Dclk2 (Serine/threonine-protein kinase DCLK2), Mus musculus

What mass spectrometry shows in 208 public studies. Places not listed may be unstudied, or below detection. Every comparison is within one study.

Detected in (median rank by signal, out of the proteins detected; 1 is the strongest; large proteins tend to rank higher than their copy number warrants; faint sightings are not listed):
- primary neurons	no. 260 of 9200 (1 study)
- cortical neurons (Mus musculus with West Nile virus)	no. 410 of 4800 (1 study)
- hippocampal neurons	no. 770 of 7300 (2 studies, 280 to 1300)
- late 2-cell embryo	no. 680 of 5200 (2 studies, 660 to 700)
- late 1-cell embryo	no. 720 of 5200 (2 studies, 710 to 740)
- thalamus	no. 980 of 8800 (1 study)
- cortical neurons	no. 810 of 4900 (9 studies, middle half 650 to 1700)
- olfactory bulb	no. 810 of 4800 (2 studies, 550 to 1100)
- mixed forebrain culture	no. 720 of 3300 (1 study)
- brainstem	no. 910 of 5000 (2 studies, 860 to 960)
- frontal cortex	no. 1100 of 5400 (2 studies, 880 to 1200)
- 2-cell embryo	no. 650 of 1800 (2 studies, 590 to 710)
- prefrontal cortex	no. 1100 of 5600 (4 studies, 710 to 1600)
- striatum	no. 1200 of 5400 (8 studies, middle half 1100 to 1400)
- calvaria	no. 1100 of 4600 (1 study)
- MII oocytes	no. 1200 of 5200 (3 studies, 1000 to 1200)
- inhibitory forebrain neurons	no. 1000 of 3800 (1 study)
- cerebral cortex	no. 1200 of 5000 (13 studies, middle half 1100 to 1600)
- spinal cord stem cell cultures	no. 1200 of 4900 (1 study)
- embryo head	no. 1500 of 7400 (1 study)
- 4-cell embryo	no. 820 of 2000 (3 studies, 760 to 830)
- neuroblastoma tumor	no. 1700 of 8200 (2 studies, 1500 to 2000)
- hippocampus	no. 1300 of 4200 (39 studies, middle half 1000 to 1400)
- hippocampal slice culture	no. 810 of 1800 (1 study)
- brain	no. 1400 of 5300 (41 studies, middle half 1200 to 1700)
- midbrain	no. 1400 of 5100 (1 study)
- pluripotent stem cells	no. 1700 of 7000 (1 study)
- cortico-hippocampal neurons	no. 1300 of 3800 (1 study)
- 1-cell embryo	no. 930 of 2000 (2 studies, 850 to 1000)
- cerebellum	no. 1600 of 5700 (8 studies, middle half 1400 to 1800)
- embryonic cerebral cortex	no. 1700 of 6200 (2 studies, 1100 to 2400)
- 8-cell embryo	no. 1000 of 1900 (4 studies, 800 to 1100)
- cultured hippocampal neurons	no. 1600 of 4400 (1 study)
- hypothalamus	no. 1500 of 3900 (7 studies, 930 to 2100)
- nucleus accumbens	no. 1100 of 1900 (3 studies, 920 to 1800)
- ventral tegmental area	no. 1400 of 3200 (1 study)
- tendon	no. 1200 of 2300 (1 study)
- hippocampal CA pyramidal cell layer	no. 1600 of 3800 (1 study)
- forebrain	no. 2300 of 7600 (1 study)
- spinal cord	no. 1500 of 3300 (3 studies, 820 to 1800)
- dorsal root ganglion	no. 2400 of 7900 (3 studies, 1800 to 2700)
- cortical cultures (Mus musculus with Human alphaherpesvirus 1)	no. 1700 of 4100 (1 study)
- dentate gyrus	no. 1700 of 3800 (2 studies, 1400 to 2000)
- sciatic nerve	no. 2300 of 6400 (5 studies, 700 to 2900)
- cortex	no. 2200 of 5400 (2 studies, 1600 to 2700)
- neural retina	no. 2300 of 6200 (2 studies, 2100 to 2600)
- lung tumor	no. 2000 of 4400 (1 study)
- corpus callosum	no. 2200 of 5100 (2 studies, 1600 to 2700)
- retina	no. 2100 of 4600 (8 studies, middle half 1700 to 2600)
- neural stem cells	no. 2200 of 5200 (2 studies, 800 to 3600)
- cortical cultures	no. 2000 of 4200 (1 study)
- full-grown oocytes	no. 2000 of 3800 (2 studies)
- neocortex	no. 2400 of 5100 (1 study)
- oocytes and preimplantation embryos	no. 1700 of 2600 (1 study)
- oocytes	no. 2100 of 3600 (2 studies)
- peripheral nerve	no. 1900 of 2900 (1 study)
- mini-oocytes	no. 2700 of 6000 (1 study)
- spinal cord neural stem cells	no. 2600 of 5400 (1 study)
- dentate gyrus granule cell layer	no. 2300 of 3700 (1 study)
- kidney	no. 4000 of 9400 (2 studies, 3500 to 4500)
- forebrain excitatory neurons	no. 2800 of 4700 (1 study)
- embryonic stem cells	no. 3200 of 5600 (10 studies, middle half 2800 to 3300)
- brain endothelial cells	no. 3800 of 7200 (1 study)
- cortical astrocytes	no. 3600 of 6500 (1 study)
- forearm bone	no. 3700 of 6400 (1 study)
- NSC-34 cells	no. 3800 of 6300 (1 study)
- pelvis	no. 3800 of 6100 (1 study)
- spermatogonia	no. 4300 of 7300 (1 study)

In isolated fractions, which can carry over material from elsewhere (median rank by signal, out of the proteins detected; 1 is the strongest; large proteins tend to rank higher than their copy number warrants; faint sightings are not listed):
- hippocampus, synaptosomes	no. 780 of 5000 (3 studies, 710 to 1500)
- spinal cord, insoluble fraction	no. 870 of 3800 (1 study)
- hippocampus, cytosol	no. 1300 of 7800 (1 study)
- striatum, synaptosomes	no. 1300 of 7800 (1 study)
- brain, membranes	no. 1000 of 4300 (2 studies, 880 to 1100)
- cerebral cortex, synaptoneurosomes	no. 1400 of 8600 (1 study)
- hippocampus, P2 membrane fraction	no. 840 of 2900 (1 study)
- cerebral cortex, synaptosomes	no. 1400 of 6400 (2 studies, 920 to 1800)
- brain, synaptoneurosomes	no. 1200 of 4300 (1 study)
- cerebral cortex, cytosol	no. 1800 of 8200 (1 study)
- pluripotent stem cells, chromatin	no. 1700 of 5600 (1 study)

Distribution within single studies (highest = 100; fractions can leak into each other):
- brain 100, kidney 16, liver 12
- late 2-cell embryo 100, late 1-cell embryo 94, 4-cell embryo 90, MII oocytes 66, down to blastocyst 21
- brain 100, liver 26, kidney 22
- brain 100, stomach 9, large intestine 8
- sciatic nerve 100, dorsal spinal cord 60, dorsal root ganglion 31

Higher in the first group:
- cultured early preimplantation embryos of mice | untreated culture for 12 h vs 0 h | 2x (n=2)
- mouse CCE embryonic stem cells | Lsd1 knockout vs wild type | 1.5x (n=4)
- neocortex lysate of CD-1 mice | E15.5 vs E14 | 1.8x (n=3)
- oocytes isolated from mouse ovaries | postnatal day 5 vs day 2 | 5.7x (n=6)

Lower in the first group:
- B cells purified from lymph nodes of adult C57BL/6 mice | anti-IgM (40 h) vs naive | 3.3x (n=3)
- mouse embryonic fibroblasts and early iPSC colonies during reprogramming with Yamanaka factors | CYLD-deficient vs wild-type, day 4 of reprogramming | 1.7x (n=3)
- cultured early preimplantation embryos of mice | cycloheximide (9 h) vs untreated (9 h) | 2.3x (n=2)
- cultured early preimplantation embryos of mice | cycloheximide (12 h) vs untreated (12 h) | 3.3x (n=2)
- mouse embryonic stem cells (E14TG2a) differentiated towards epiblast-like cells | 48 h of epiblast-like cell induction vs untreated | 3.2x (n=4)
- mouse embryonic stem cells (E14TG2a) differentiated towards epiblast-like cells | 72 h of epiblast-like cell induction vs untreated | 2.4x (n=4)
- mouse E14Tg2a embryonic stem cells | serum/LIF steady state vs 2iL ground state | quantified only in 2iL ground state (n=3)
- mouse E14Tg2a embryonic stem cells | epiblast-like stem cells (72 h) vs 2iL ground state | quantified only in 2iL ground state (n=3)
- mouse E14Tg2a embryonic stem cells | 2iL to serum/LIF for 1 day vs 2iL | quantified only in 2iL ground state (n=3)
- mouse E14Tg2a embryonic stem cells | 2iL to serum/LIF for 3 days vs 2iL | quantified only in 2iL ground state (n=3)
- mouse E14Tg2a embryonic stem cells | 2iL to serum/LIF for 7 days vs 2iL | quantified only in 2iL ground state (n=3)
- mouse CCE embryonic stem cells | wild-type LSD1 rescue vs Lsd1 knockout | 1.4x (n=4)
- oocyte-like cells (mini-oocytes) induced in culture from mouse embryonic stem cells vs fully grown oocytes collected from ovaries of mice | 4F mini-oocytes (day 21) vs in vivo fully grown oocytes | 1.5x (n=3)
- oocyte-like cells (mini-oocytes) induced in culture from mouse embryonic stem cells vs fully grown oocytes collected from ovaries of mice | 8F mini-oocytes (day 21) vs in vivo fully grown oocytes | 2.2x (n=3)
- oocytes isolated from mouse ovaries | postnatal day 21 vs day 15 | 1.5x (n=6)
- spleen of C57BL/6J mice | 4 weeks vs 1 week of age | 5.6x (n=10)

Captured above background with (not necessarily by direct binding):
- brain tissue of wild-type and R6/2 Huntington's disease model mice, co-immunoprecipitation | anti-RBM5 rabbit antibody pull-down vs no-antibody control, wild type | quantified only in WT RBM5 rabbit Ab (n=4)
- anti-PKA phospho-substrate (RRXS/T) pull-downs from wild-type mouse brain | PKA phospho-substrate antibody pull-down vs IgG control | quantified only in PKA substrate IP (n=4)
- pull-downs with anti-gephyrin or control binders from cortex and hippocampus lysates of adult C57BL/6J mice | anti-gephyrin DARPin-hFc 27G2 pull-down vs control DARPin E3_5-hFc pull-down | quantified only in DARPin 27G2 (n=3, technical repeats)
- streptavidin pull-downs from medial forebrain bundle of adult mice with APEX2 expressed in dopaminergic neurons | APEX2 labeling vs APEX2-negative control | quantified only in MFB APEX2 (n=4)
- streptavidin pull-downs from ventral midbrain of adult mice with APEX2 expressed in dopaminergic neurons | APEX2 labeling vs APEX2-negative control | quantified only in VM APEX2 (n=4)

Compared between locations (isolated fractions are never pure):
- Mus musculus | isolated brain endothelial cells vs full brain tissue | 23x lower (n=4)
- Mus musculus | GFP-positive interneurons vs GFP-negative cells, both from sham mice | 5.3x higher (n=6)
- Mus musculus | GFP-positive interneurons vs GFP-negative cells, both sham | quantified only in GFP+ sham (n=6)
- Mus musculus | dentate gyrus granule cells vs CA pyramidal cells | 1.9x lower (n=2)
- Mus musculus | dorsal spinal cord vs dorsal root ganglia | 2x higher (n=6)
- Mus musculus | hippocampus vs cerebral cortex | 1.8x higher (n=16)
- Mus musculus | kidney vs brain | 6.3x lower (n=2)
- Mus musculus | kidney vs brain | 4.5x lower (n=2)
- Mus musculus | Lgr5-high cells vs Lgr5-low cells | 1.9x higher (n=12)
- Mus musculus | liver vs brain | 8.6x lower (n=2)
- Mus musculus | liver vs brain | 3.9x lower (n=2)

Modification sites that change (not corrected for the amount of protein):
- S307 phosphorylation (Q6PGN3): cultured hippocampal neurons from mouse embryos (DIV21) | high KCl (56 mM, 5 min) vs low KCl (5.6 mM, 5 min) | 1.8x lower (n=4)
- S343 phosphorylation (Q6PGN3): cultured hippocampal neurons from mouse embryos (DIV21) | high KCl (56 mM, 5 min) vs low KCl (5.6 mM, 5 min) | 1.8x lower (n=4)
- S346 phosphorylation (Q6PGN3): cultured hippocampal neurons from mouse embryos (DIV21) | high KCl (56 mM, 5 min) vs low KCl (5.6 mM, 5 min) | 1.5x lower (n=4)
- S35 phosphorylation (Q6PGN3): cultured hippocampal neurons from mouse embryos (DIV21) | high KCl (56 mM, 5 min) vs low KCl (5.6 mM, 5 min) | 1.4x lower (n=4)
- S354 phosphorylation (Q6PGN3): cultured hippocampal neurons from mouse embryos (DIV21) | high KCl (56 mM, 5 min) vs low KCl (5.6 mM, 5 min) | 1.7x lower (n=4)
- S361 phosphorylation (Q6PGN3): mouse embryonic stem cells (E14TG2a) differentiated towards epiblast-like cells | 72 h of epiblast-like cell induction vs untreated | 3.1x lower (n=4)
- S361 phosphorylation (Q6PGN3): cultured hippocampal neurons from mouse embryos (DIV21) | high KCl (56 mM, 5 min) vs low KCl (5.6 mM, 5 min) | 1.7x lower (n=4)
- S6 phosphorylation (Q6PGN3): hippocampus of adult male C57BL/6N mice | pilocarpine-induced status epilepticus vs mock treatment, both 4 h after, diazepam given to both | 1.4x lower (n=4)
- T61 phosphorylation (Q6PGN3): cultured hippocampal neurons from mouse embryos (DIV21) | high KCl (56 mM, 5 min) vs low KCl (5.6 mM, 5 min) | 1.3x lower (n=4)